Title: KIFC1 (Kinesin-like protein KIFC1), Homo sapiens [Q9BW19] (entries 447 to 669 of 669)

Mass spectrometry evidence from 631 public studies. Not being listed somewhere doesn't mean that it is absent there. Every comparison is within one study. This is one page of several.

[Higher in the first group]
  JC polyomavirus infection (day 28) vs mock infection, in small extracellular vesicles from the supernatant of human iPSC-derived astrocytes: quantified only in JCPyV D28 (n=4)
  passage 0 vs day 17 of differentiation, in human induced pluripotent stem cells differentiated into keratinocytes in culture: 1.7x (n=5)
  pitavastatin plus GGPP vs pitavastatin alone, in BRAF-inhibitor resistant cells, in human K029A melanoma cells: 1.4x (n=3)
  G2 phase vs G1 phase, in human K562 cells separated by centrifugal elutriation: 1.8x (n=3)
  PUM2 siRNA vs non-targeting siRNA, in human KGN granulosa tumor cells: 1.8x (n=3)
  squamous cell carcinoma vs adenocarcinoma, in early-stage non-small cell lung cancer tumours: 1.4x (n=32)
  large cell carcinoma vs adenocarcinoma, in early-stage non-small cell lung cancer tumours: 1.6x (n=22)
  large cell neuroendocrine carcinoma vs adenocarcinoma, in early-stage non-small cell lung cancer tumours: 3.7x (n=10)
  classical Hodgkin lymphoma cells vs germinal centre B cells, in laser-microdissected cells from FFPE lymph node tissue of a patient with composite lymphoma: 3.1x (n=4, technical repeats)
  classical Hodgkin lymphoma cells vs small lymphocytic lymphoma cells, in laser-microdissected cells from FFPE lymph node tissue of a patient with composite lymphoma: quantified only in cHL (n=4, technical repeats)
  Melbourne Medium vs conventional DMEM, both in 2D culture, in human MCF-7 breast cancer cells: 2.4x (n=4)
  long-term estrogen-deprived (LTED) vs parental, both serum-starved and unstimulated, in human MCF7 breast cancer cells: 1.6x (n=3)
  tamoxifen-resistant (TAMR) vs parental, both serum-starved and unstimulated, in human MCF7 breast cancer cells: 1.9x (n=3)
  cisplatin-resistant vs cisplatin-sensitive, in human MDA-MB-231 triple-negative breast cancer cells: 1.8x (n=3)
  cisplatin-resistant vs cisplatin-sensitive, in human MDA-MB-231 triple-negative breast cancer cells: 1.9x (n=3)
  NEDD4 siRNA knockdown vs control siRNA, in human MDA-MB-231 breast cancer cells: 1.6x (n=3)
  Melbourne Medium vs conventional DMEM, both in 2D culture, in human MDA-MB-231 breast cancer cells: 1.7x (n=4)
  CX-5461 (18 h) vs untreated, in human MDA-MB-231 breast cancer cells: 1.8x (n=5)
  TR-57 (150 nM, 48 h) vs DMSO vehicle, in human MDA-MB-231 triple-negative breast cancer cells: 2.3x (n=11)
  MDA-MB-231 triple-negative breast cancer cells vs non-tumorigenic MCF-10A cells, in human MDA-MB-231 breast cancer cells vs human MCF-10A breast epithelial cells: 2.1x (n=9)
  talazoparib (50 nM, 48 h) vs DMSO, in human MEL202 uveal melanoma cells with SF3B1 R625G mutation: 1.8x (n=3)
  wheldone (1 µM, 24 h) vs DMSO, in human OV231 ovarian cancer cells: 2.4x (n=3)
  wheldone (1 µM, 24 h) vs DMSO, in human OV81.2 ovarian cancer cells: 2x (n=3)
  wheldone (1 µM, 24 h) vs DMSO, in human OVCAR3 ovarian cancer cells: 1.9x (n=3)
  PC3 prostate cancer cells vs benign RWPE-1 cells, both in MEM, in human PC3 prostate cancer cells vs human RWPE-1 benign prostate epithelial cells: 2.1x (n=3)
  fragile X syndrome vs control, in neurons differentiated from human pluripotent stem cells: 1.8x (n=4)
  signet ring carcinoma cells vs non-cancerous epithelial cells, in laser-microdissected cells from formalin-fixed prostate tissue of a patient with signet ring cell carcinoma: quantified only in signet ring cells (n=3)
  STAU1 knockdown vs control, in human RD embryonal rhabdomyosarcoma cells: 6.9x (n=3)
  48 h after enzymatic dissociation vs undissociated monolayer, in human induced pluripotent stem cell-derived retinal pigment epithelium monolayers: 1.8x (n=3)
  KSFM vs MEM culture medium in RWPE-1 cells, in human RWPE-1 benign prostate epithelial cells: 1.6x (n=3)
  retinoic acid in 10% FBS for 6 days vs undifferentiated, in human SH-SY5Y neuroblastoma cells: 1.5x (n=3)
  retinoic acid in 3% FBS for 6 days vs undifferentiated, in human SH-SY5Y neuroblastoma cells: 1.6x (n=3)
  VZV infection (48 h) vs uninfected, in human SK-N-BE2 neuroblastoma cells: 2.6x (n=12)
  VZV infection (30 h) vs uninfected, in human SK-N-BE2 neuroblastoma cells: 1.8x (n=4)
  MZ1-resistant vs parental, in human SUM159 breast cancer cells: 1.7x (n=4)
  20 nm ammonium gold nanoparticles (15 µg/mL, 24 h) vs untreated, in undifferentiated human THP-1 monocytic cells: 1.8x (n=3)
  DON vs untreated, in human U1 promonocytic cells latently infected with HIV-1: 1.7x (n=3)
  DON plus prostratin vs untreated, in human U1 promonocytic cells latently infected with HIV-1: 1.7x (n=3)
  temozolomide for 3 days vs untreated, in human U251 glioblastoma cells under continuous temozolomide treatment: 1.6x (n=5)
  temozolomide for 6 days vs untreated, in human U251 glioblastoma cells under continuous temozolomide treatment: 1.8x (n=5)
  CPSF6 knockdown vs non-silencing control, both at 32 °C, in human U-2 OS osteosarcoma cells: 2.5x (n=4)
  32 °C vs 37 °C in CPSF6 knockdown cells, in human U-2 OS osteosarcoma cells: 2x (n=4)
  DON vs untreated, in human U937 promonocytic cells: 1.6x (n=3)
  DON plus prostratin vs untreated, in human U937 promonocytic cells: 1.5x (n=3)

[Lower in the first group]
  6 Gy irradiation (48 h) vs untreated, in PBRM1 knockout cells, in human 1BR3-hTERT immortalized fibroblasts: 4.3x (n=2)
  gemcitabine plus JNK-IN-8 vs gemcitabine alone, in human A375 melanoma cells: 1.7x (n=3)
  vemurafenib (24 h) vs untreated, in human A375 melanoma cells: 3.6x (n=3)
  riboflavin-deficient vs 1 µM riboflavin medium, 144 h, in human A375 melanoma cells: 2.7x (n=5)
  gefitinib (48 h) vs untreated, both with control siRNA, in human A431 epidermoid carcinoma cells: 1.5x (n=3)
  RTCB knockout vs non-targeting control, both pre-treated with interferon alpha, in human A549 lung adenocarcinoma cells pre-treated with interferon alpha: quantified only in NTC control (n=4)
  dexamethasone (1 µM, 48 h) vs untreated, in human A549 lung adenocarcinoma cells: 3x (n=4)
  3D culture vs 2D adherent culture, control shGFP cells, in human A673 Ewing sarcoma cells: 1.3x (n=3)
  doxycycline-induced EWSR1-FLI1 knockdown vs untreated, in human A673 Ewing sarcoma cells with doxycycline-inducible EWSR1-FLI1 shRNA: 2.2x (n=3)
  LPS (24 h) vs untreated, in differentiated polarized monolayers of human ARPE-19 cells: 1.5x (n=3)
  20 µM E2 vs untreated, in human BT474 breast cancer cells: 2.9x (n=4)
  TNFa-mix vs untreated, in human Caco-2 cells: 1.9x (n=6)
  day 43 vs day 0 of differentiation, in human cerebral organoids derived from stem cells: 1.4x (n=4)
  day 70 vs day 0 of differentiation, in human cerebral organoids derived from stem cells: 2.2x (n=4)
  day 120 vs day 0 of differentiation, in human cerebral organoids derived from stem cells: 2.6x (n=4)
  doxycycline-induced EWSR1-FLI1 knockdown vs untreated, in human CHLA-10 Ewing sarcoma cells with doxycycline-inducible EWSR1-FLI1 shRNA: 1.6x (n=3)
  doxycycline-induced EWSR1-ERG knockdown vs untreated, in human CHLA-25 Ewing sarcoma cells with doxycycline-inducible EWSR1-ERG shRNA: 2x (n=3)
  1 µM Compound X (18 h) vs DMSO vehicle, in primary human intrahepatic cholangiocytes grown in culture: 1.6x (n=3)
  3 µM Compound X (18 h) vs DMSO vehicle, in primary human intrahepatic cholangiocytes grown in culture: 1.8x (n=3)
  LIN28B siRNA vs non-targeting control siRNA, in human Daoy medulloblastoma cells: 2.6x (n=3)
  14 days of differentiation (PBS) vs undifferentiated, in human neural stem cells differentiated in culture for 14 days vs human neural stem cells in culture: 1.8x (n=3)
  menadione vs untreated, in human DU145 prostate cancer cells: 1.9x (n=4)
  GC7 vs untreated, in human DU145 prostate cancer cells: 1.5x (n=3)
  orthochromatic stage vs polychromatophilic stage, in FACS-sorted erythroid cells from in vitro differentiation of human CD34+ hematopoietic stem and progenitor cells: 2.6x (n=4)
  doxycycline-induced EWSR1-FLI1 knockdown vs untreated, in human EW-1 Ewing sarcoma cells with doxycycline-inducible EWSR1-FLI1 shRNA: 1.6x (n=3)
  doxycycline-induced EWSR1-FLI1 knockdown vs untreated, in human EW-22 Ewing sarcoma cells with doxycycline-inducible EWSR1-FLI1 shRNA: 2.8x (n=3)
  doxycycline-induced EWSR1-ERG knockdown vs untreated, in human EW-3 Ewing sarcoma cells with doxycycline-inducible EWSR1-ERG shRNA: 1.5x (n=3)
  5 µM DDI199 (48 h) vs untreated, in patient-derived GNS166 glioma stem cells: 14x (n=3)
  5 µM FRB44 vs untreated, in patient-derived GNS166 glioma stem cells cultured as adherent neural stem cell cultures: 4x (n=4)
  5 µM FRB56 vs untreated, in patient-derived GNS166 glioma stem cells cultured as adherent neural stem cell cultures: 4.3x (n=4)
  YRDC knockdown vs control knockdown, both in high threonine medium, in human GSC456 glioblastoma stem cells: 1.7x (n=4)
  gefitinib-resistant HCC827/GR vs parental HCC827, in human HCC827 lung adenocarcinoma cells: 5.2x (n=3)
  TGFB1 (10 ng/mL, 48 h) vs untreated, in human HCCLM3 hepatocellular carcinoma cells: 1.8x (n=3)
  miR-497-5p mimic vs negative control mimic, in human HCT116 colorectal cancer cells: 1.8x (n=3)
  CB039 (24 h) vs DMSO, in human HCT-116 colon cancer cells: 2x (n=4)
  indisulam (24 h) vs DMSO, in human HCT116 cells: 2.7x (n=6)
  ATP5MG-tFT expression vs no fusion protein, in human HEK293 Flp-In T-REx cells: quantified only in no fusion (n=4)
  cysteine-free medium vs complete medium (24 h), in human HEK293T cells: 2.1x (n=4)
  CD44 siRNA knockdown vs control, in human Hs578T breast cancer cells: 1.6x (n=3)
  RSL3 vs vehicle (DMSO), in human HT-1080 fibrosarcoma cells: 1.4x (n=3)
  PHD2 and GSTP1 double knockout vs control, in human HT29 colorectal cancer cells: 2.4x (n=3)
  Zika virus infection vs mock, in empty-vector control cells, in human Huh7.5 hepatoma cells transduced with lentivirus: 2.7x (n=4)
  dengue virus 2 infection vs mock, in empty-vector control cells, in human Huh7.5 hepatoma cells transduced with lentivirus: 3.3x (n=5)
  replicative senescent vs proliferative, in NP-40-insoluble fraction of human IMR90 lung fibroblasts: 3.3x (n=4)
  replicative senescent vs proliferative, both ATP-supplemented, in NP-40-insoluble fraction of human IMR90 lung fibroblasts: 3.3x (n=4)
  replicative senescent vs proliferative, in NP-40-soluble fraction of human IMR90 lung fibroblasts: 1.9x (n=4)
  replicative senescent vs proliferative, both ATP-supplemented, in NP-40-soluble fraction of human IMR90 lung fibroblasts: 2.5x (n=4)
  replicative senescent vs proliferative, in total lysate of human IMR90 lung fibroblasts: 2.7x (n=4)
  Inflachromene (5 days) vs untreated, in proliferative early-passage human IMR90 lung fibroblasts: 19x (n=3)
  DMAG-17 (3 days) vs untreated, in proliferative early-passage human IMR90 lung fibroblasts: 2.7x (n=3)
  serum starvation (0.01% FBS, 1 day) vs complete medium, in proliferative early-passage human IMR90 lung fibroblasts: 8x (n=3)
  hydrogen peroxide (2 h, lysed 24 h later) vs untreated, in proliferative early-passage human IMR90 lung fibroblasts: 4.1x (n=3)
  replicative senescence vs proliferative cells, in human IMR90 lung fibroblasts: 2.6x (n=4)
  replicative senescence vs proliferative, in human IMR90 lung fibroblasts: 1.8x (n=4)
  replicative senescence vs proliferative, both treated with 8 uM Bortezomib for 4 h, in human IMR90 lung fibroblasts: 1.6x (n=4)
  induced hepatocytes vs iPSCs, both control, in induced hepatocytes differentiated from human iPSCs in culture vs human induced pluripotent stem cells: 4.8x (n=5)
  Ngn2-induced neurons (18 days) vs hiPSCs, in human hiPSC-derived Ngn2-induced neurons vs human hiPSCs: 3.4x (n=2)
  day 4 vs day 0 of neuronal differentiation, in H9 human embryonic stem cells differentiating into induced neurons by NGN2 induction: 1.3x (n=2)
  day 8 vs day 0 of neuronal differentiation, in H9 human embryonic stem cells differentiating into induced neurons by NGN2 induction: 1.5x (n=2)
  day 10 vs day 0 of neuronal differentiation, in H9 human embryonic stem cells differentiating into induced neurons by NGN2 induction: 1.5x (n=2)
  day 12 vs day 0 of neuronal differentiation, in H9 human embryonic stem cells differentiating into induced neurons by NGN2 induction: 1.6x (n=2)
  9 days of differentiation vs undifferentiated iPSCs, in human iPSC-derived NGN2-induced glial-free excitatory neurons (igNeurons) differentiated from iPSCs: quantified only in iPSC day 0 (n=3)
  day 40 neurons vs undifferentiated iPSCs, in human iPSC-derived NGN2-induced glial-free excitatory neurons (igNeurons) differentiated from iPSCs: quantified only in iPSC day 0 (n=3)
  day 7 of neuronal induction vs undifferentiated iPSCs, in human iPSC-derived cells carrying doxycycline-inducible NGN2, cultured feeder-free: quantified only in iPSC (n=3)
  day 14 of neuronal induction vs undifferentiated iPSCs, in human iPSC-derived cells carrying doxycycline-inducible NGN2, cultured feeder-free: 3.8x (n=3)
  day 60 vs day 5 of maturation, wild type, in human iPSC-derived cardiomyocytes: quantified only in WT day 5 (n=3)
  day 60 vs day 5 of maturation, cTnC D65A mutant, in human iPSC-derived cardiomyocytes: quantified only in D65A day 5 (n=3)
  day 17 of differentiation vs day 0, in human induced pluripotent stem cells differentiated into keratinocytes in culture: 4.4x (n=5)
  day 7 of neuronal differentiation vs undifferentiated iPSCs, in human KOLF2.1J iPSCs differentiated into neurons in culture: 5.3x (n=5)
  day 10 of neuronal differentiation vs undifferentiated iPSCs, in human KOLF2.1J iPSCs differentiated into neurons in culture: 11x (n=5)
  day 14 of neuronal differentiation vs undifferentiated iPSCs, in human KOLF2.1J iPSCs differentiated into neurons in culture: 14x (n=5)
  day 21 of neuronal differentiation vs undifferentiated iPSCs, in human KOLF2.1J iPSCs differentiated into neurons in culture: 9.7x (n=5)
  day 28 of neuronal differentiation vs undifferentiated iPSCs, in human KOLF2.1J iPSCs differentiated into neurons in culture: 15x (n=5)
  day 5 vs day 0 of doxycycline-induced NGN3 differentiation, in human NGN3-inducible iPSC-derived neurons (NGN3m line) differentiated in culture: 1.8x (n=3)
  day 5 vs day 3 of doxycycline-induced NGN3 differentiation, in human NGN3-inducible iPSC-derived neurons (NGN3m line) differentiated in culture: 2.1x (n=3)
  day 11 of differentiation vs day 0 iPSCs, in human Ff-I01 iPSCs differentiated into hepatocyte-like cells in 2D culture: 1.7x (n=3)
  day 13 of differentiation vs day 0 iPSCs, in human Ff-I01 iPSCs differentiated into hepatocyte-like cells in 2D culture: 4.2x (n=3)
  day 17 of differentiation vs day 0 iPSCs, in human Ff-I01 iPSCs differentiated into hepatocyte-like cells in 2D culture: 5.2x (n=2)
  day 21 of differentiation vs day 0 iPSCs, in human Ff-I01 iPSCs differentiated into hepatocyte-like cells in 2D culture: 6.1x (n=3)
  CTL019 CAR-T cells (3 days) vs no CAR-T cells, non-targeting control, in human JeKo-1 mantle cell lymphoma cells with CRISPR activation: 3.1x (n=3)
  pitavastatin (24 h) vs DMSO, in BRAF-inhibitor resistant cells, in human K029A melanoma cells: 1.4x (n=3)
  chronic BRAF-inhibitor resistant vs parental, both DMSO-treated, in human K029A melanoma cells: 2x (n=3)
  heat shock (0 h recovery) vs mock shock, in NP-40-soluble proteins of human K562 cells: 1.8x (n=3)
  heat shock (1 h recovery) vs mock shock, in NP-40-soluble proteins of human K562 cells: 1.7x (n=3)
  heat shock (2 h recovery) vs mock shock, in NP-40-soluble proteins of human K562 cells: 1.6x (n=3)
  heat shock (3 h recovery) vs mock shock, in NP-40-soluble proteins of human K562 cells: 1.4x (n=3)
  ATP6V1E1 knockdown vs non-targeting control, in lysosomes isolated by Lyso-IP from human K562 CRISPRi cells (total lysosomal extract): 1.5x (n=3)
  differentiation day 1 (24 h) vs proliferating myoblasts (day -1), in immortalized human KM155C25 skeletal muscle satellite cells: 1.8x (n=3)
  differentiation day 2 (48 h) vs proliferating myoblasts (day -1), in immortalized human KM155C25 skeletal muscle satellite cells: 2x (n=3)
  differentiation day 3 (72 h) vs proliferating myoblasts (day -1), in immortalized human KM155C25 skeletal muscle satellite cells: 1.9x (n=3)
  differentiation day 4 (96 h) vs proliferating myoblasts (day -1), in immortalized human KM155C25 skeletal muscle satellite cells: 1.7x (n=3)
  LNCaP prostate cancer cells vs benign RWPE-1 cells, both in MEM, in human LNCaP prostate cancer cells vs human RWPE-1 benign prostate epithelial cells: 1.6x (n=3)
  compound T (48 h) vs DMSO, in human LNCaP cells: 3.1x (n=3)
  day 15 of differentiation vs day 0, wild type, in human LUHMES cells differentiated towards neurons in culture: 5.2x (n=3)
  doxycycline-induced expanded PABPN1 (Ala16) vs vehicle, in insoluble fraction of human MB135 myoblasts with inducible PABPN1 Ala16: 4.2x (n=3)
  STARD7 shRNA knockdown vs control shRNA, in human MCF7 breast cancer cells: 4.1x (n=3)
  CD44 siRNA knockdown vs control, in human MDA-MB-231 breast cancer cells: 1.6x (n=3)
  palbociclib (7 days) vs DMSO, in serum-containing medium, in human MDA-MB-231 breast cancer cells: 3.1x (n=2)
  palbociclib (7 days) vs DMSO, serum-free medium for the last 24 h, in human MDA-MB-231 breast cancer cells: 3.3x (n=3)
  actinomycin D (18 h) vs untreated, in human MDA-MB-231 breast cancer cells: 5.8x (n=5)
  doxycycline-induced CTTN knockdown vs uninduced, in Mel-167 circulating melanoma tumor cell line with doxycycline-inducible CTTN shRNA: 2.7x (n=3)
  palbociclib (24 h) vs DMSO, in human MM.1S multiple myeloma cells: 2.6x (n=2)
  YKL-06-102 (24 h) vs DMSO, in human MM.1S multiple myeloma cells: 2.1x (n=2)
  E14 (1 µM, 18 h) vs DMSO, in human MM.1S multiple myeloma cells: 2x (n=4)
  PMA vs untreated, in human MO3.13 oligodendroglial cell line: 2x (n=3)
  100 nM crenolanib vs DMSO control, in human MOLM-14 acute myeloid leukemia cells: 1.3x (n=3)
  crenolanib plus HPI-1 combination vs DMSO control, in human MOLM-14 acute myeloid leukemia cells: 1.5x (n=3)
  ALKAL2 with lorlatinib vs ALKAL2 alone, 24 h, in human NB1 neuroblastoma cells: 1.9x (n=2)
  IFN-γ (48 h) vs no IFN-γ, both with PTP4A1 siRNA, in human NCI-H1944 lung adenocarcinoma cells: 1.7x (n=3)
  doxycycline-induced CDS2 knockout vs DMSO vehicle, in human OMM2.5 uveal melanoma cells expressing Cas9 with a doxycycline-inducible CDS2 sgRNA: 3.1x (n=3)
  BCL2 inhibitor (72 h) vs DMSO, in human high-grade serous ovarian cancer cells: 2.5x (n=3)
  MEK inhibitor (72 h) vs DMSO, in human high-grade serous ovarian cancer cells: 1.5x (n=3)
  RMC-7977 (24 h) vs DMSO, in human PANC-1 pancreatic cancer cells: 2.2x (n=3)
  RMC-7977 (168 h) vs DMSO, in human PANC-1 pancreatic cancer cells: 2x (n=3)
  sotorasib (3 days) vs DMSO, in human pancreatic ductal adenocarcinoma cells: 1.6x (n=3)
  sotorasib (5 days) vs DMSO, in human pancreatic ductal adenocarcinoma cells: 2x (n=3)
  day 59 duct-like organoids vs day 13 pancreatic progenitors, in pancreatic cells differentiated in vitro from human embryonic stem cell line HUES8: 2x (n=3)
  compound T (48 h) vs DMSO, in human PC3 cells: 3.8x (n=3)
  β-boswellic acid (50 µM, 48 h) vs untreated, in human PC-3 prostate cancer cells: 2.5x (n=3)
  day 3 vs day 0 of neuronal induction, 2D culture, in human ReNcell neural stem cells differentiated into neurons: 9x (n=2)
  day 8 vs day 0 of neuronal induction, 2D culture, in human ReNcell neural stem cells differentiated into neurons: 11x (n=2)
  day 18 vs day 0 of neuronal induction, 2D culture, in human ReNcell neural stem cells differentiated into neurons: 5.1x (n=2)
  day 3 vs day 0 of neuronal induction, 3D culture, in human ReNcell neural stem cells differentiated into neurons: 5.9x (n=2); this study has 2 more such comparisons
  palbociclib 6 days vs 2 days, in human RPE1 cells arrested in G1 with palbociclib: 1.4x (n=3)
  FT671 vs DMSO, undifferentiated, in human SH-SY5Y neuroblastoma cells: 1.5x (n=3)
  differentiation for 10 days vs undifferentiated, wild type, in human SH-SY5Y neuroblastoma cells: 14x (n=3)
  10-fold excess cysteine vs complete medium (24 h), in human SKBR3 cells: 2.8x (n=3)
  doxycycline-induced EWSR1-FLI1 knockdown vs untreated, in human SK-ES-1 Ewing sarcoma cells with doxycycline-inducible EWSR1-FLI1 shRNA: 1.7x (n=3)
  hypoxia vs normoxia, both at pH 6.4, in human SW1222 colorectal cancer cells: 2x (n=3)
  acidic pH 6.4 vs pH 7.4, both in hypoxia, in human SW1222 colorectal cancer cells: 2.2x (n=3)
  Semliki Forest virus infection vs mock, in human THP-1 cells: 1.5x (n=4)
  PMA-differentiated M0 macrophages vs undifferentiated THP-1 monocytes, in PMA-differentiated human THP-1 macrophages vs human THP-1 cells: 5.2x (n=3)
  Nutlin-3a (24 h) vs DMSO, in parental cells, in human U2OS osteosarcoma cells: 3.8x (n=10)
  Nutlin-3a (24 h) vs DMSO, in RFX7 knock-out cells, in human U2OS osteosarcoma cells: 2.9x (n=10)
  TBXT-inhibiting DARPin D4 vs control DARPin E3_5, both with non-targeting sgRNA, in human UM-Chor1 chordoma cells expressing Cas9: 5x (n=3)
  TBXT-inhibiting DARPin D4 vs control DARPin E3_5, both with IGFBP3 knockout, in human UM-Chor1 chordoma cells expressing Cas9: 3.9x (n=3)
  1 nM R1881 for 28 h vs DMSO, in human VCaP prostate cancer cells after 2 days in hormone-deprived medium: 1.5x (n=3)
  100 mM ethanol for 48 h vs untreated, in human VL-17A cells (HepG2 derivative overexpressing alcohol dehydrogenase and CYP2E1): 1.6x (n=5)
  etoposide-resistant WERI-ETOR vs parental WERI-RB1, in human WERI-RB1 retinoblastoma cells: 2.4x (n=5)

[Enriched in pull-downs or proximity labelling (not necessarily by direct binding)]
  modified AMANZI A RNA pull-down vs sense control RNA pull-down, in RNA pull-downs from nuclear extract of human cultured cells: 2.3x (n=3)
  unmodified AMANZI A RNA pull-down vs sense control RNA pull-down, in RNA pull-downs from nuclear extract of human cultured cells: 3.4x (n=3)
  KAT6A wild-type pull-down vs GFP alone, in anti-FLAG pull-downs from human HEK293 cells stably expressing FLAG-HA-tagged proteins: quantified only in KAT6A wild-type (n=2)
  tLT330-BirA*Flag pull-down vs BirA*Flag alone, in streptavidin pull-downs from human HEK293 cells: 3x (n=3)
  eGFP-FAN1 pull-down vs parental cells without GFP-FAN1, in GFP-Trap pull-downs from nuclear-enriched extracts of human HEK293 Flp-In T-REx cells: 10x (n=4)
  organic solvent extraction followed by Ti4+-IMAC capture vs total cell lysate, in human 293T cells: 27x (n=3)
  organic solvent extraction of cross-linked nucleic acid-protein complexes vs total cell lysate, in human 293T cells: 68x (n=3)
  Af1521 beads vs empty beads, with wild-type PARP14 expressed, in Af1521 macrodomain pull-downs from human HEK293T cells expressing YFP-PARP14 vs empty control-bead pull-downs from human HEK293T cells expressing YFP-PARP14: quantified only in WT Af1521 (n=5, technical repeats)
  MFN2 pull-down vs IgG control pull-down, in wild-type cells, in anti-MFN2 immunoprecipitations from human MShef11 embryonic stem cells vs anti-IgG control immunoprecipitations from human MShef11 embryonic stem cells: 2.5x (n=3)
  surface biotinylation pull-down vs non-biotinylated control, in KMT2A-rearranged B-cell precursor acute lymphoblastic leukemia patient-derived xenograft cells isolated from spleens of NSG mice: quantified only in Biotinylated (n=11)
  poly(I:C) vs poly(C), in nucleic acid affinity pull-downs from lysates of human THP-1 cells: 5.4x (n=4)
  double-stranded ISD vs single-stranded ISD DNA, in nucleic acid affinity pull-downs from lysates of human THP-1 cells: 2.7x (n=3)
  GFP-VPS4a pull-down vs GFP control pull-down, in anti-GFP pull-downs from human U2OS cells: quantified only in VPS4a bait (n=3)
  TurboID-Δ133p53β pull-down vs TurboID alone, in streptavidin pull-downs from human U2OS Flp-In T-REx cells expressing TurboID fusions, induced with tetracycline for 24 h: quantified only in Δ133p53β (n=3)
  TurboID-Δ40p53α pull-down vs TurboID alone, in streptavidin pull-downs from human U2OS Flp-In T-REx cells expressing TurboID fusions, induced with tetracycline for 24 h: quantified only in Δ40p53α (n=3)
  ARID1A antibody pull-down vs IgG control, in anti-ARID1A co-immunoprecipitations from human UROtsa urothelial cells: quantified only in ARID1A IP (n=3)
  SUMO2/3 pull-down vs IgG control pull-down, vehicle-treated, in RIME chromatin pull-downs from human VCaP cells: quantified only in SUMO DMSO vehicle (n=3)

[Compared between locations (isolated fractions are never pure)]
  fibroblasts vs iPSCs, in Homo sapiens: 2.6x lower (n=3)
  foreskin fibroblasts vs H9 embryonic stem cells, in Homo sapiens: 1.5x lower (n=3)
  foreskin fibroblasts vs HS980 embryonic stem cells, in Homo sapiens: 1.3x lower (n=3)
  immortalized HCMEC/D3 cells vs primary HBMVEC, in Homo sapiens: 3.2x higher (n=3)
  nuclear fraction vs cytoplasmic fraction, in Homo sapiens HEK293F cells: 4.8x higher (n=4)
  microsomes vs cell lysate, in human HEK293T cells expressing cleavable epitope-tagged SEC61b: 2.2x lower (n=3)
  HepG2 cells vs PH5CH hepatocytes, in Homo sapiens: 2.9x lower (n=3)
  HUVECs vs iPSCs, in Homo sapiens: 22x lower (n=3)
  MoVes vs small EVs, in extracellular vesicles from human MDA-MB-231 breast cancer cells: 2x lower (n=3)
  nucleus vs whole cell input, in human neural stem cells: 2.1x higher (n=4)
  nucleus vs cytosol, in human neural stem cells: 2x higher (n=4)

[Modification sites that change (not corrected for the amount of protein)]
  K151 acetylation (Q9BW19): HDAC3 knockout with catalytically inactive HDAC3 vs wild type, in human HAP1 cells: 1.7x higher (n=3)
  S26 phosphorylation (Q9BW19): 10% serum (10 min) vs untreated, in human HaCaT cells: 3.8x higher (n=4)
  S26 phosphorylation (Q9BW19): 10% serum (10 min) vs untreated, in human ML-1 cells: 3.6x higher (n=4)
  S31 phosphorylation (Q9BW19): vvDD-IL2 vaccinia virus infection vs mock, in human PANC-1 pancreatic carcinoma cells: 1.5x lower (n=4)
  S31 phosphorylation (Q9BW19): 10 µM ALGERNON (72 h) vs untreated, in human U251 glioblastoma cells: 1.8x higher (n=4)
  S33 phosphorylation (Q9BW19): 10% serum (10 min) vs untreated, in human ML-1 cells: 23x lower (n=4)
  S6 phosphorylation (Q9BW19): orthochromatic stage vs polychromatophilic stage, in FACS-sorted erythroid cells from in vitro differentiation of human CD34+ hematopoietic stem and progenitor cells: 2.9x lower (n=4)
  S6 phosphorylation (Q9BW19): vvDD-IL2 vaccinia virus infection vs mock, in human PANC-1 pancreatic carcinoma cells: 1.5x lower (n=4)
  S6 phosphorylation (Q9BW19): SCF (8 min) vs untreated, in human skin-derived mast cells cultured from skin: quantified only in SCF 8 min (n=3)
  S6 phosphorylation (Q9BW19): 8 days vs 0 min of differentiation, in human pluripotent stem cells differentiating into cerebral organoids: 1.3x lower (n=4)
  S71 phosphorylation (Q9BW19): 30 min anti-IgM stimulation vs unstimulated, both with DMSO solvent, in human BL-2 Burkitt lymphoma cells: 1.4x higher (n=2)
  S71 phosphorylation (Q9BW19): okadaic acid vs untreated, in human retinal pigment epithelial cells: 2.3x higher (n=3)